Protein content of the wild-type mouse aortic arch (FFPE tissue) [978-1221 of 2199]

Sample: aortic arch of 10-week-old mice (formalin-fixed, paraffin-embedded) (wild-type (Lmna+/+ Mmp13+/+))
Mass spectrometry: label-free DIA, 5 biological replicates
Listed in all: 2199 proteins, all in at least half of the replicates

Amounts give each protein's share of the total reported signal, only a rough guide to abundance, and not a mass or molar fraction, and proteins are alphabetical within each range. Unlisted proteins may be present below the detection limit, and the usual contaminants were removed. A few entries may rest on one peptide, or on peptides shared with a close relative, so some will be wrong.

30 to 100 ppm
{"Gene": "Aacs", "Description": "Acetoacetyl-CoA synthetase"}
{"Gene": "Acacb", "Description": "Acetyl-CoA carboxylase 2"}
{"Gene": "Acot13", "Description": "Acyl-coenzyme A thioesterase 13"}
{"Gene": "Acot9", "Description": "Acyl-coenzyme A thioesterase 9, mitochondrial"}
{"Gene": "Acsl1", "Description": "Long-chain-fatty-acid--CoA ligase 1"}
{"Gene": "Actg1", "Description": "Actin, cytoplasmic 2"}
{"Gene": "Actr1b", "Description": "Beta-centractin"}
{"Gene": "Acyp2", "Description": "Acylphosphatase-2"}
{"Gene": "Ahcyl1", "Description": "S-adenosylhomocysteine hydrolase-like protein 1"}
{"Gene": "Ahsa1", "Description": "Activator of 90 kDa heat shock protein ATPase homolog 1"}
{"Gene": "Ak1", "Description": "Adenylate kinase isoenzyme 1"}
{"Gene": "Aldh1a1", "Description": "Aldehyde dehydrogenase 1A1"}
{"Gene": "Aldh1a7", "Description": "Aldehyde dehydrogenase, cytosolic 1"}
{"Gene": "Aldh7a1", "Description": "Alpha-aminoadipic semialdehyde dehydrogenase"}
{"Gene": "Aldh9a1", "Description": "4-trimethylaminobutyraldehyde dehydrogenase"}
{"Gene": "Aldob", "Description": "Fructose-bisphosphate aldolase B"}
{"Gene": "Alox5ap", "Description": "Arachidonate 5-lipoxygenase-activating protein"}
{"Gene": "Alyref", "Description": "THO complex subunit 4"}
{"Gene": "Ap1b1", "Description": "AP-1 complex subunit beta-1"}
{"Gene": "Api5", "Description": "Apoptosis inhibitor 5"}
{"Gene": "Appl1", "Description": "DCC-interacting protein 13-alpha"}
{"Gene": "Arcn1", "Description": "Coatomer subunit delta"}
{"Gene": "Asl", "Description": "Argininosuccinate lyase"}
{"Gene": "Atic", "Description": "Bifunctional purine biosynthesis protein ATIC"}
{"Gene": "Atp1a3", "Description": "Sodium/potassium-transporting ATPase subunit alpha-3"}
{"Gene": "Atp2b1", "Description": "Plasma membrane calcium-transporting ATPase 1"}
{"Gene": "Atp5pb", "Description": "ATP synthase peripheral stalk subunit b, mitochondrial"}
{"Gene": "Atp6v1a", "Description": "V-type proton ATPase catalytic subunit A"}
{"Gene": "Atp6v1b2", "Description": "V-type proton ATPase subunit B, brain isoform"}
{"Gene": "Auh", "Description": "Methylglutaconyl-CoA hydratase, mitochondrial"}
{"Gene": "Brd4", "Description": "Bromodomain-containing protein 4"}
{"Gene": "Bsg", "Description": "Basigin"}
{"Gene": "Btf3l4", "Description": "Transcription factor BTF3 homolog 4"}
{"Gene": "C3", "Description": "Complement C3"}
{"Gene": "Cacna2d1", "Description": "Voltage-dependent calcium channel subunit alpha-2/delta-1"}
{"Gene": "Cap2", "Description": "Adenylyl cyclase-associated protein 2"}
{"Gene": "Carhsp1", "Description": "Calcium-regulated heat stable protein 1"}
{"Gene": "Cat", "Description": "Catalase"}
{"Gene": "Cav2", "Description": "Caveolin-2"}
{"Gene": "Cd36", "Description": "Platelet glycoprotein 4"}
{"Gene": "Cdc37", "Description": "Hsp90 co-chaperone Cdc37"}
{"Gene": "Cds2", "Description": "Phosphatidate cytidylyltransferase 2"}
{"Gene": "Cfl2", "Description": "Cofilin-2"}
{"Gene": "Chchd2", "Description": "Coiled-coil-helix-coiled-coil-helix domain-containing protein 2"}
{"Gene": "Chmp2a", "Description": "Charged multivesicular body protein 2a"}
{"Gene": "Chmp4b", "Description": "Charged multivesicular body protein 4b"}
{"Gene": "Comt", "Description": "Catechol O-methyltransferase"}
{"Gene": "Copb1", "Description": "Coatomer subunit beta"}
{"Gene": "Copb2", "Description": "Coatomer subunit beta'"}
{"Gene": "Cpne1", "Description": "Copine-1"}
{"Gene": "Crat", "Description": "Carnitine O-acetyltransferase"}
{"Gene": "Dapk3", "Description": "Death-associated protein kinase 3"}
{"Gene": "Dctn1", "Description": "Dynactin subunit 1"}
{"Gene": "Dctn2", "Description": "Dynactin subunit 2"}
{"Gene": "Ddx1", "Description": "ATP-dependent RNA helicase DDX1"}
{"Gene": "Dhrs7", "Description": "Dehydrogenase/reductase SDR family member 7"}
{"Gene": "Dhx9", "Description": "ATP-dependent RNA helicase A"}
{"Gene": "Dnajb4", "Description": "DnaJ homolog subfamily B member 4"}
{"Gene": "Dnm1l", "Description": "Dynamin-1-like protein"}
{"Gene": "Dpp3", "Description": "Dipeptidyl peptidase 3"}
{"Gene": "Drg2", "Description": "Developmentally-regulated GTP-binding protein 2"}
{"Gene": "Dync1i2", "Description": "Cytoplasmic dynein 1 intermediate chain 2"}
{"Gene": "Echdc1", "Description": "Ethylmalonyl-CoA decarboxylase"}
{"Gene": "Edf1", "Description": "Endothelial differentiation-related factor 1"}
{"Gene": "Eif3a", "Description": "Eukaryotic translation initiation factor 3 subunit A"}
{"Gene": "Eif3b", "Description": "Eukaryotic translation initiation factor 3 subunit B"}
{"Gene": "Eif3c", "Description": "Eukaryotic translation initiation factor 3 subunit C"}
{"Gene": "Eif3j1/Eif3j2", "Description": "Eukaryotic translation initiation factor 3 subunit J-A"}
{"Gene": "Elavl1", "Description": "ELAV-like protein 1"}
{"Gene": "Entpd2", "Description": "Ectonucleoside triphosphate diphosphohydrolase 2"}
{"Gene": "Ewsr1", "Description": "RNA-binding protein EWS"}
{"Gene": "Fah", "Description": "Fumarylacetoacetase"}
{"Gene": "Fgl2", "Description": "Fibroleukin"}
{"Gene": "Flii", "Description": "Protein flightless-1 homolog"}
{"Gene": "Flot2", "Description": "Flotillin-2"}
{"Gene": "Fmod", "Description": "Fibromodulin"}
{"Gene": "Fth1", "Description": "Ferritin heavy chain"}
{"Gene": "Ftl1", "Description": "Ferritin light chain 1"}
{"Gene": "G3bp1", "Description": "Ras GTPase-activating protein-binding protein 1"}
{"Gene": "Galm", "Description": "Galactose mutarotase"}
{"Gene": "Gars1", "Description": "Glycine--tRNA ligase"}
{"Gene": "Gbe1", "Description": "1,4-alpha-glucan-branching enzyme"}
{"Gene": "Gnai1", "Description": "Guanine nucleotide-binding protein G(i) subunit alpha-1"}
{"Gene": "Gnao1", "Description": "Guanine nucleotide-binding protein G(o) subunit alpha"}
{"Gene": "Got1", "Description": "Aspartate aminotransferase, cytoplasmic"}
{"Gene": "Gps1", "Description": "COP9 signalosome complex subunit 1"}
{"Gene": "Gsr", "Description": "Glutathione reductase, mitochondrial"}
{"Gene": "Gstm5", "Description": "Glutathione S-transferase Mu 5"}
{"Gene": "Gstt1", "Description": "Glutathione S-transferase theta-1"}
{"Gene": "H2-D1", "Description": "H-2 class I histocompatibility antigen, D-B alpha chain"}
{"Gene": "H2ac21", "Description": "Histone H2A type 2-B"}
{"Gene": "Hand2", "Description": "Heart- and neural crest derivatives-expressed protein 2"}
{"Gene": "Hibadh", "Description": "3-hydroxyisobutyrate dehydrogenase, mitochondrial"}
{"Gene": "Hnrnpdl", "Description": "Heterogeneous nuclear ribonucleoprotein D-like"}
{"Gene": "Hnrnph1", "Description": "Heterogeneous nuclear ribonucleoprotein H"}
{"Gene": "Hpx", "Description": "Hemopexin"}
{"Gene": "Hspa1l", "Description": "Heat shock 70 kDa protein 1-like"}
{"Gene": "Hspb7", "Description": "Heat shock protein beta-7"}
{"Gene": "Ifitm2", "Description": "Interferon-induced transmembrane protein 2"}
{"Gene": "Isyna1", "Description": "Inositol-3-phosphate synthase 1"}
{"Gene": "Itga3", "Description": "Integrin alpha-3"}
{"Gene": "Itga5", "Description": "Integrin alpha-5"}
{"Gene": "Itgb3", "Description": "Integrin beta-3"}
{"Gene": "Itih4", "Description": "Inter alpha-trypsin inhibitor, heavy chain 4"}
{"Gene": "Itm2c", "Description": "Integral membrane protein 2C"}
{"Gene": "Khdrbs1", "Description": "KH domain-containing, RNA-binding, signal transduction-associated protein 1"}
{"Gene": "Kras", "Description": "GTPase KRas"}
{"Gene": "Lamp2", "Description": "Lysosome-associated membrane glycoprotein 2"}
{"Gene": "Lman2", "Description": "Vesicular integral-membrane protein VIP36"}
{"Gene": "Lmnb2", "Description": "Lamin-B2"}
{"Gene": "Lyz1", "Description": "Lysozyme C-1"}
{"Gene": "Maoa", "Description": "Amine oxidase [flavin-containing] A"}
{"Gene": "Mb", "Description": "Myoglobin"}
{"Gene": "Mccc1", "Description": "Methylcrotonoyl-CoA carboxylase subunit alpha, mitochondrial"}
{"Gene": "Mccc2", "Description": "Methylcrotonoyl-CoA carboxylase beta chain, mitochondrial"}
{"Gene": "Mecp2", "Description": "Methyl-CpG-binding protein 2"}
{"Gene": "Mecr", "Description": "Enoyl-[acyl-carrier-protein] reductase, mitochondrial"}
{"Gene": "Mgll", "Description": "Monoglyceride lipase"}
{"Gene": "Mpc2", "Description": "Mitochondrial pyruvate carrier 2"}
{"Gene": "Mrps26", "Description": "Small ribosomal subunit protein mS26"}
{"Gene": "Mtap", "Description": "S-methyl-5'-thioadenosine phosphorylase"}
{"Gene": "Mtdh", "Description": "Protein LYRIC"}
{"Gene": "Mtnd5", "Description": "NADH-ubiquinone oxidoreductase chain 5"}
{"Gene": "Myl3", "Description": "Myosin light chain 3"}
{"Gene": "Myo5b", "Description": "Unconventional myosin-Vb"}
{"Gene": "Nampt", "Description": "Nicotinamide phosphoribosyltransferase"}
{"Gene": "Nap1l4", "Description": "Nucleosome assembly protein 1-like 4"}
{"Gene": "Napa", "Description": "Alpha-soluble NSF attachment protein"}
{"Gene": "Nars1", "Description": "Asparagine--tRNA ligase, cytoplasmic"}
{"Gene": "Ndufa10", "Description": "NADH dehydrogenase [ubiquinone] 1 alpha subcomplex subunit 10, mitochondrial"}
{"Gene": "Ndufa6", "Description": "NADH dehydrogenase [ubiquinone] 1 alpha subcomplex subunit 6"}
{"Gene": "Ndufb2", "Description": "NADH dehydrogenase [ubiquinone] 1 beta subcomplex subunit 2, mitochondrial"}
{"Gene": "Ndufb5", "Description": "NADH dehydrogenase [ubiquinone] 1 beta subcomplex subunit 5, mitochondrial"}
{"Gene": "Ndufb6", "Description": "NADH dehydrogenase [ubiquinone] 1 beta subcomplex subunit 6"}
{"Gene": "Ndufs2", "Description": "NADH dehydrogenase [ubiquinone] iron-sulfur protein 2, mitochondrial"}
{"Gene": "Ndufs4", "Description": "NADH dehydrogenase [ubiquinone] iron-sulfur protein 4, mitochondrial"}
{"Gene": "Ndufs6", "Description": "NADH dehydrogenase [ubiquinone] iron-sulfur protein 6, mitochondrial"}
{"Gene": "Ndufs8", "Description": "NADH dehydrogenase [ubiquinone] iron-sulfur protein 8, mitochondrial"}
{"Gene": "Nebl", "Description": "LIM zinc-binding domain-containing Nebulette"}
{"Gene": "Nes", "Description": "Nestin"}
{"Gene": "Nexn", "Description": "Nexilin"}
{"Gene": "Niban2", "Description": "Protein Niban 2"}
{"Gene": "Nnt", "Description": "NAD(P) transhydrogenase, mitochondrial"}
{"Gene": "Nucb1", "Description": "Nucleobindin-1"}
{"Gene": "Nucb2", "Description": "Nucleobindin-2"}
{"Gene": "Ola1", "Description": "Obg-like ATPase 1"}
{"Gene": "Oplah", "Description": "5-oxoprolinase"}
{"Gene": "Pafah1b1", "Description": "Platelet-activating factor acetylhydrolase IB subunit beta"}
{"Gene": "Palm", "Description": "Paralemmin-1"}
{"Gene": "Parp1", "Description": "Poly [ADP-ribose] polymerase 1"}
{"Gene": "Pck2", "Description": "Phosphoenolpyruvate carboxykinase [GTP], mitochondrial"}
{"Gene": "Pdap1", "Description": "28 kDa heat- and acid-stable phosphoprotein"}
{"Gene": "Pfdn6", "Description": "Prefoldin subunit 6"}
{"Gene": "Pfkm", "Description": "ATP-dependent 6-phosphofructokinase, muscle type"}
{"Gene": "Pfkp", "Description": "ATP-dependent 6-phosphofructokinase, platelet type"}
{"Gene": "Pin1", "Description": "Peptidyl-prolyl cis-trans isomerase NIMA-interacting 1"}
{"Gene": "Pkp1", "Description": "Plakophilin-1"}
{"Gene": "Plcd1", "Description": "1-phosphatidylinositol 4,5-bisphosphate phosphodiesterase delta-1"}
{"Gene": "Plg", "Description": "Plasminogen"}
{"Gene": "Plin3", "Description": "Perilipin-3"}
{"Gene": "Prkar1a", "Description": "cAMP-dependent protein kinase type I-alpha regulatory subunit"}
{"Gene": "Prkg1", "Description": "cGMP-dependent protein kinase 1"}
{"Gene": "Prpf19", "Description": "Pre-mRNA-processing factor 19"}
{"Gene": "Prxl2a", "Description": "Peroxiredoxin-like 2A"}
{"Gene": "Psip1", "Description": "PC4 and SFRS1-interacting protein"}
{"Gene": "Psmb4", "Description": "Proteasome subunit beta type-4"}
{"Gene": "Psmb7", "Description": "Proteasome subunit beta type-7"}
{"Gene": "Psmc3", "Description": "26S proteasome regulatory subunit 6A"}
{"Gene": "Psmc5", "Description": "26S proteasome regulatory subunit 8"}
{"Gene": "Psmd13", "Description": "26S proteasome non-ATPase regulatory subunit 13"}
{"Gene": "Psmd14", "Description": "26S proteasome non-ATPase regulatory subunit 14"}
{"Gene": "Psmd5", "Description": "26S proteasome non-ATPase regulatory subunit 5"}
{"Gene": "Ptbp1", "Description": "Polypyrimidine tract-binding protein 1"}
{"Gene": "Ptges3", "Description": "Prostaglandin E synthase 3"}
{"Gene": "Pura", "Description": "Transcriptional activator protein Pur-alpha"}
{"Gene": "Pzp", "Description": "Pregnancy zone protein"}
{"Gene": "Q91V76", "Description": "Ester hydrolase C11orf54 homolog"}
{"Gene": "Rab18", "Description": "Ras-related protein Rab-18"}
{"Gene": "Rab1b", "Description": "Ras-related protein Rab-1B"}
{"Gene": "Rab6a", "Description": "Ras-related protein Rab-6A"}
{"Gene": "Rab6b", "Description": "Ras-related protein Rab-6B"}
{"Gene": "Rab8a", "Description": "Ras-related protein Rab-8A"}
{"Gene": "Rad23b", "Description": "UV excision repair protein RAD23 homolog B"}
{"Gene": "Ralb", "Description": "Ras-related protein Ral-B"}
{"Gene": "Raly", "Description": "RNA-binding protein Raly"}
{"Gene": "Rbbp9", "Description": "Serine hydrolase RBBP9"}
{"Gene": "Rbm39", "Description": "RNA-binding protein 39"}
{"Gene": "Reep5", "Description": "Receptor expression-enhancing protein 5"}
{"Gene": "Rer1", "Description": "Protein RER1"}
{"Gene": "Rmdn3", "Description": "Regulator of microtubule dynamics protein 3"}
{"Gene": "Rpl10", "Description": "Large ribosomal subunit protein uL16"}
{"Gene": "Rpl18a", "Description": "Large ribosomal subunit protein eL20"}
{"Gene": "Rpl34", "Description": "Large ribosomal subunit protein eL34"}
{"Gene": "Rpl36", "Description": "Large ribosomal subunit protein eL36"}
{"Gene": "Rpl39", "Description": "Large ribosomal subunit protein eL39"}
{"Gene": "Rpn2", "Description": "Dolichyl-diphosphooligosaccharide--protein glycosyltransferase subunit 2"}
{"Gene": "Rps15", "Description": "Small ribosomal subunit protein uS19"}
{"Gene": "Rps21", "Description": "Small ribosomal subunit protein eS21"}
{"Gene": "Rtcb", "Description": "RNA-splicing ligase RtcB homolog"}
{"Gene": "Sacm1l", "Description": "Phosphatidylinositol-3-phosphatase SAC1"}
{"Gene": "Samhd1", "Description": "Deoxynucleoside triphosphate triphosphohydrolase SAMHD1"}
{"Gene": "Sec11a", "Description": "Signal peptidase complex catalytic subunit SEC11A"}
{"Gene": "Sec22b", "Description": "Vesicle-trafficking protein SEC22b"}
{"Gene": "Sec61a1", "Description": "Protein transport protein Sec61 subunit alpha isoform 1"}
{"Gene": "Septin6", "Description": "Septin-6"}
{"Gene": "Sftpa1", "Description": "Pulmonary surfactant-associated protein A"}
{"Gene": "Slc25a11", "Description": "Mitochondrial 2-oxoglutarate/malate carrier protein"}
{"Gene": "Slc44a2", "Description": "Choline transporter-like protein 2"}
{"Gene": "Slirp", "Description": "SRA stem-loop-interacting RNA-binding protein, mitochondrial"}
{"Gene": "Smoc1", "Description": "SPARC-related modular calcium-binding protein 1"}
{"Gene": "Sncg", "Description": "Gamma-synuclein"}
{"Gene": "Snrnp70", "Description": "U1 small nuclear ribonucleoprotein 70 kDa"}
{"Gene": "Snrpd2", "Description": "Small nuclear ribonucleoprotein Sm D2"}
{"Gene": "Snu13", "Description": "NHP2-like protein 1"}
{"Gene": "Snx12", "Description": "Sorting nexin-12"}
{"Gene": "Snx2", "Description": "Sorting nexin-2"}
{"Gene": "Sorbs3", "Description": "Vinexin"}
{"Gene": "Sqor", "Description": "Sulfide:quinone oxidoreductase, mitochondrial"}
{"Gene": "Srm", "Description": "Spermidine synthase"}
{"Gene": "Tars1", "Description": "Threonine--tRNA ligase 1, cytoplasmic"}
{"Gene": "Thrap3", "Description": "Thyroid hormone receptor-associated protein 3"}
{"Gene": "Tktl1", "Description": "Transketolase-like protein 1"}
{"Gene": "Tmed10", "Description": "Transmembrane emp24 domain-containing protein 10"}
{"Gene": "Tmod3", "Description": "Tropomodulin-3"}
{"Gene": "Tmx1", "Description": "Thioredoxin-related transmembrane protein 1"}
{"Gene": "Tnni3", "Description": "Troponin I, cardiac muscle"}
{"Gene": "Trim72", "Description": "Tripartite motif-containing protein 72"}
{"Gene": "Tuba4a", "Description": "Tubulin alpha-4A chain"}
{"Gene": "Txndc5", "Description": "Thioredoxin domain-containing protein 5"}
{"Gene": "Uba2", "Description": "SUMO-activating enzyme subunit 2"}
{"Gene": "Ube2d3/Ube2d2/Ube2d2b", "Description": "Ubiquitin-conjugating enzyme E2 D3"}
{"Gene": "Ubxn1", "Description": "UBX domain-containing protein 1"}
{"Gene": "Unc45a", "Description": "Protein unc-45 homolog A"}
{"Gene": "Uqcr10", "Description": "Cytochrome b-c1 complex subunit 9"}
{"Gene": "Urod", "Description": "Uroporphyrinogen decarboxylase"}
{"Gene": "Vamp2", "Description": "Vesicle-associated membrane protein 2"}
{"Gene": "Vars1", "Description": "Valine--tRNA ligase"}
{"Gene": "Vdac3", "Description": "Non-selective voltage-gated ion channel VDAC3"}
{"Gene": "Vwa5a", "Description": "von Willebrand factor A domain-containing protein 5A"}
{"Gene": "Wasf2", "Description": "Actin-binding protein WASF2"}
{"Gene": "Xirp1", "Description": "Xin actin-binding repeat-containing protein 1"}
{"Gene": "Ybx1", "Description": "Y-box-binding protein 1"}
{"Gene": "Ybx3", "Description": "Y-box-binding protein 3"}
{"Gene": "Zfyve19", "Description": "Abscission/NoCut checkpoint regulator"}